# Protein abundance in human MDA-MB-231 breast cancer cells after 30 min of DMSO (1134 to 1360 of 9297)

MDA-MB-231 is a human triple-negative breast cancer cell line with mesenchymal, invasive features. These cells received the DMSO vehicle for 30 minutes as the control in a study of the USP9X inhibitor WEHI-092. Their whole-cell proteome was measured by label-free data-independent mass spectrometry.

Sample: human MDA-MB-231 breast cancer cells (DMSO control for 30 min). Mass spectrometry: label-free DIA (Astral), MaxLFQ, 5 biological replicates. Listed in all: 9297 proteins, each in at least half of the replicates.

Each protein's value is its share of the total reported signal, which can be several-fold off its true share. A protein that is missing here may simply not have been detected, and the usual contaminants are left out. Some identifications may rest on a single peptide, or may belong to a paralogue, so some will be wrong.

Gene name	Description	Amount (%)
NDUFS4	NADH dehydrogenase [ubiquinone] iron-sulfur protein 4, mitochondrial	0.013
MESD	LRP chaperone MESD	0.013
NUP62	Nuclear pore glycoprotein p62	0.013
CD81	CD81 antigen	0.013
TPR	Nucleoprotein TPR	0.013
PSMB3	Proteasome subunit beta type-3	0.013
EIF5	Eukaryotic translation initiation factor 5	0.013
SF3A3	Splicing factor 3A subunit 3	0.013
AIFM1	Apoptosis-inducing factor 1, mitochondrial	0.013
DNAJC9	DnaJ homolog subfamily C member 9	0.013
ATP6V1A	V-type proton ATPase catalytic subunit A	0.013
NNT	NAD(P) transhydrogenase, mitochondrial	0.013
COPS3	COP9 signalosome complex subunit 3	0.013
REXO2	Oligoribonuclease, mitochondrial	0.013
SCAMP2	Secretory carrier-associated membrane protein 2	0.013
ESYT2	Extended synaptotagmin-2	0.013
BZW1	eIF5-mimic protein 2	0.013
SGTA	Small glutamine-rich tetratricopeptide repeat-containing protein alpha	0.013
CDCP1	CUB domain-containing protein 1	0.013
CEP97	Centrosomal protein of 97 kDa	0.013
BAG3	BAG family molecular chaperone regulator 3	0.013
NOP58	Nucleolar protein 58	0.013
YBX3	Y-box-binding protein 3	0.013
SMU1	WD40 repeat-containing protein SMU1	0.013
NSUN2	RNA cytosine C(5)-methyltransferase NSUN2	0.013
RNPS1	RNA-binding protein with serine-rich domain 1	0.013
NT5C2	Cytosolic purine 5'-nucleotidase	0.013
SH3GLB1	Endophilin-B1	0.013
HMGN2	Non-histone chromosomal protein HMG-17	0.013
USP5	Ubiquitin carboxyl-terminal hydrolase 5	0.013
PCYOX1	Prenylcysteine oxidase 1	0.013
FLOT2	Flotillin-2	0.013
CTNND1	Catenin delta-1	0.013
ITPA	Inosine triphosphate pyrophosphatase	0.013
PAFAH1B1	Platelet-activating factor acetylhydrolase IB subunit beta	0.013
ALDH1B1	Aldehyde dehydrogenase X, mitochondrial	0.013
RBM25	RNA-binding protein 25	0.013
RUVBL1	RuvB-like 1	0.013
RNPEP	Aminopeptidase B	0.013
TIAL1	Nucleolysin TIAR	0.013
MCM4	DNA replication licensing factor MCM4	0.012
IARS2	Isoleucine--tRNA ligase, mitochondrial	0.012
GRB2	Growth factor receptor-bound protein 2	0.012
DHCR7	7-dehydrocholesterol reductase	0.012
ALCAM	CD166 antigen	0.012
ATAD3A	ATPase family AAA domain-containing protein 3A	0.012
DERL1	Derlin-1	0.012
SF3B3	Splicing factor 3B subunit 3	0.012
PRPF40A	Pre-mRNA-processing factor 40 homolog A	0.012
OCIAD2	OCIA domain-containing protein 2	0.012
MGST3	Glutathione S-transferase 3, mitochondrial	0.012
PBDC1	Protein PBDC1	0.012
MCM3	DNA replication licensing factor MCM3	0.012
DNAJB1	DnaJ homolog subfamily B member 1	0.012
NCEH1	Neutral cholesterol ester hydrolase 1	0.012
NAA15	N-alpha-acetyltransferase 15, NatA auxiliary subunit	0.012
TOMM34	Mitochondrial import receptor subunit TOM34	0.012
RCC2	Protein RCC2	0.012
SEC24C	Protein transport protein Sec24C	0.012
ACADVL	Very long-chain specific acyl-CoA dehydrogenase, mitochondrial	0.012
PUF60	Poly(U)-binding-splicing factor PUF60	0.012
ARL8B	ADP-ribosylation factor-like protein 8B	0.012
PGM3	Phosphoacetylglucosamine mutase	0.012
UQCRB	Cytochrome b-c1 complex subunit 7	0.012
PCYT1A	Choline-phosphate cytidylyltransferase A	0.012
COPS5	COP9 signalosome complex subunit 5	0.012
RALA	Ras-related protein Ral-A	0.012
UBXN1	UBX domain-containing protein 1	0.012
AKR1C1	Aldo-keto reductase family 1 member C1	0.012
TAP2	Antigen peptide transporter 2	0.012
SEC23B	Protein transport protein Sec23B	0.012
TTLL12	Tubulin--tyrosine ligase-like protein 12	0.012
SLC25A4	ADP/ATP translocase 1	0.012
ARHGAP12	Rho GTPase-activating protein 12	0.012
GORASP2	Golgi reassembly-stacking protein 2	0.012
SAE1	SUMO-activating enzyme subunit 1	0.012
GCLM	Glutamate--cysteine ligase regulatory subunit	0.012
TIMM9	Mitochondrial import inner membrane translocase subunit Tim9	0.012
ATP5PO	ATP synthase peripheral stalk subunit OSCP, mitochondrial	0.012
KRAS	GTPase KRas	0.012
EMD	Emerin	0.012
NOLC1	Nucleolar and coiled-body phosphoprotein 1	0.012
LSM3	U6 snRNA-associated Sm-like protein LSm3	0.012
NCKAP1	Nck-associated protein 1	0.012
SNRPA1	U2 small nuclear ribonucleoprotein A'	0.012
FLOT1	Flotillin-1	0.012
ABRACL	Costars family protein ABRACL	0.012
PFAS	Phosphoribosylformylglycinamidine synthase	0.012
LONP1	Lon protease homolog, mitochondrial	0.012
TOMM70	Mitochondrial import receptor subunit TOM70	0.012
SYAP1	Synapse-associated protein 1	0.012
CKS1B	Cyclin-dependent kinases regulatory subunit 1	0.012
RAP1GDS1	Rap1 GTPase-GDP dissociation stimulator 1	0.012
CAD	Multifunctional protein CAD	0.012
HSBP1	Heat shock factor-binding protein 1	0.012
CDA	Cytidine deaminase	0.012
FXR1	RNA-binding protein FXR1	0.012
PRPS1	Ribose-phosphate pyrophosphokinase 1	0.012
LSM6	U6 snRNA-associated Sm-like protein LSm6	0.012
STAT1	Signal transducer and activator of transcription 1-alpha/beta	0.012
AIP	AH receptor-interacting protein	0.012
SF1	Splicing factor 1	0.012
IFIT3	Interferon-induced protein with tetratricopeptide repeats 3	0.012
RPA1	Replication protein A 70 kDa DNA-binding subunit	0.012
RAB21	Ras-related protein Rab-21	0.012
MAPK1	Mitogen-activated protein kinase 1	0.012
NIT2	Omega-amidase NIT2	0.012
PHIP	PH-interacting protein	0.012
TM9SF3	Transmembrane 9 superfamily member 3	0.012
UFM1	Ubiquitin-fold modifier 1	0.012
ENSA	Alpha-endosulfine	0.012
MYO1B	Unconventional myosin-Ib	0.012
BPNT1	3'(2'),5'-bisphosphate nucleotidase 1	0.012
SRSF6	Serine/arginine-rich splicing factor 6	0.012
ZNF609	Zinc finger protein 609	0.012
PYGL	Glycogen phosphorylase, liver form	0.012
GSPT1	Eukaryotic peptide chain release factor GTP-binding subunit ERF3A	0.011
HGS	Hepatocyte growth factor-regulated tyrosine kinase substrate	0.011
UBE2A	Ubiquitin-conjugating enzyme E2 A	0.011
CBR3	Carbonyl reductase [NADPH] 3	0.011
MAGED2	Melanoma-associated antigen D2	0.011
STAU1	Double-stranded RNA-binding protein Staufen homolog 1	0.011
STAT3	Signal transducer and activator of transcription 3	0.011
PYCR2	Pyrroline-5-carboxylate reductase 2	0.011
U2SURP	U2 snRNP-associated SURP motif-containing protein	0.011
ASPH	Aspartyl/asparaginyl beta-hydroxylase	0.011
PYCR1	Pyrroline-5-carboxylate reductase 1, mitochondrial	0.011
MET	Hepatocyte growth factor receptor	0.011
CKS2	Cyclin-dependent kinases regulatory subunit 2	0.011
PAPSS2	Bifunctional 3'-phosphoadenosine 5'-phosphosulfate synthase 2	0.011
PSMD8	26S proteasome non-ATPase regulatory subunit 8	0.011
XRN2	5'-3' exoribonuclease 2	0.011
GALE	UDP-glucose 4-epimerase	0.011
SCARB2	Lysosome membrane protein 2	0.011
ATAD3B	ATPase family AAA domain-containing protein 3B	0.011
PPP1CC	Serine/threonine-protein phosphatase PP1-gamma catalytic subunit	0.011
PAPSS1	Bifunctional 3'-phosphoadenosine 5'-phosphosulfate synthase 1	0.011
SLC1A5	Neutral amino acid transporter B(0)	0.011
PACSIN2	Protein kinase C and casein kinase substrate in neurons protein 2	0.011
PITPNA	Phosphatidylinositol transfer protein alpha isoform	0.011
LAMTOR1	Ragulator complex protein LAMTOR1	0.011
NHERF1	Na(+)/H(+) exchange regulatory cofactor NHE-RF1	0.011
ITPR3	Inositol 1,4,5-trisphosphate-gated calcium channel ITPR3	0.011
NAA10	N-alpha-acetyltransferase 10	0.011
CSDE1	Cold shock domain-containing protein E1	0.011
DAZAP1	DAZ-associated protein 1	0.011
CD151	CD151 antigen	0.011
SF3B6	Splicing factor 3B subunit 6	0.011
SEC24D	Protein transport protein Sec24D	0.011
HDGFL2	Hepatoma-derived growth factor-related protein 2	0.011
DUSP3	Dual specificity protein phosphatase 3	0.011
BUB3	Mitotic checkpoint protein BUB3	0.011
SDHB	Succinate dehydrogenase [ubiquinone] iron-sulfur subunit, mitochondrial	0.011
DDX39A	ATP-dependent RNA helicase DDX39A	0.011
LRPAP1	Alpha-2-macroglobulin receptor-associated protein	0.011
CTNNA1	Catenin alpha-1	0.011
MAGOHB/MAGOH	Protein mago nashi homolog 2	0.011
MAPK13	Mitogen-activated protein kinase 13	0.011
NPM3	Nucleoplasmin-3	0.011
PPP3R1	Calcineurin subunit B type 1	0.011
PPP3CA	Protein phosphatase 3 catalytic subunit alpha	0.011
MTDH	Protein LYRIC	0.011
THBS1	Thrombospondin-1	0.011
PRPS2	Ribose-phosphate pyrophosphokinase 2	0.011
ITGB4	Integrin beta-4	0.011
CHORDC1	Cysteine and histidine-rich domain-containing protein 1	0.011
ETF1	Eukaryotic peptide chain release factor subunit 1	0.011
SRSF5	Serine/arginine-rich splicing factor 5	0.011
TMEM123	Porimin	0.011
CNPY2	Protein canopy homolog 2	0.011
AKR7A2	Aflatoxin B1 aldehyde reductase member 2	0.011
GSTM2	Glutathione S-transferase Mu 2	0.011
CAB39	Calcium-binding protein 39	0.011
EPHA2	Ephrin type-A receptor 2	0.011
HSD17B11	Estradiol 17-beta-dehydrogenase 11	0.011
PTPN11	Tyrosine-protein phosphatase non-receptor type 11	0.011
MMS19	MMS19 nucleotide excision repair protein homolog	0.011
PPIF	Peptidyl-prolyl cis-trans isomerase F, mitochondrial	0.011
RHOB	Rho-related GTP-binding protein RhoB	0.011
CLINT1	Clathrin interactor 1	0.011
BST2	Bone marrow stromal antigen 2	0.011
LYN	Tyrosine-protein kinase Lyn	0.011
GNB1	Guanine nucleotide-binding protein G(I)/G(S)/G(T) subunit beta-1	0.011
RSU1	Ras suppressor protein 1	0.011
PDHA1	Pyruvate dehydrogenase E1 component subunit alpha, somatic form, mitochondrial	0.011
TMEM33	Transmembrane protein 33	0.011
ANLN	Anillin	0.011
PAIP1	Polyadenylate-binding protein-interacting protein 1	0.011
KPNA4	Importin subunit alpha-3	0.011
RAE1	mRNA export factor RAE1	0.011
MRPL39	Large ribosomal subunit protein mL39	0.011
ZPR1	Zinc finger protein ZPR1	0.011
UNC13D	Protein unc-13 homolog D	0.011
BIN1	Myc box-dependent-interacting protein 1	0.011
SPCS3	Signal peptidase complex subunit 3	0.011
SH3GL1	Endophilin-A2	0.011
TPD52	Tumor protein D52	0.011
ACTL6A	Actin-like protein 6A	0.011
SPCS1	Signal peptidase complex subunit 1	0.011
POGLUT3	Protein O-glucosyltransferase 3	0.011
NUP133	Nuclear pore complex protein Nup133	0.011
DDX46	Probable ATP-dependent RNA helicase DDX46	0.011
RAB25	Ras-related protein Rab-25	0.011
TUBG1	Tubulin gamma-1 chain	0.011
MYO6	Unconventional myosin-VI	0.011
ECH1	Delta(3,5)-Delta(2,4)-dienoyl-CoA isomerase, mitochondrial	0.011
SMAP	Small acidic protein	0.011
NSDHL	Sterol-4-alpha-carboxylate 3-dehydrogenase, decarboxylating	0.011
DNAJB6	DnaJ homolog subfamily B member 6	0.01
CAVIN2	Caveolae-associated protein 2	0.01
MAP1LC3A	Microtubule-associated protein 1 light chain 3 alpha	0.01
CARM1	Histone-arginine methyltransferase CARM1	0.01
VASP	Vasodilator-stimulated phosphoprotein	0.01
GLB1	Beta-galactosidase	0.01
MCM2	DNA replication licensing factor MCM2	0.01
LIN7C	Protein lin-7 homolog C	0.01
PPP6R3	Serine/threonine-protein phosphatase 6 regulatory subunit 3	0.01
KPNA3	Importin subunit alpha-4	0.01
ARHGEF1	Rho guanine nucleotide exchange factor 1	0.01
LDLR	Low-density lipoprotein receptor	0.01
RCN2	Reticulocalbin-2	0.01
RAB8A	Ras-related protein Rab-8A	0.01
EHD4	EH domain-containing protein 4	0.01
PDLIM4	PDZ and LIM domain protein 4	0.01
MYBBP1A	Myb-binding protein 1A	0.01
GATD3	Glutamine amidotransferase-like class 1 domain-containing protein 3, mitochondrial	0.01
PPL	Periplakin	0.01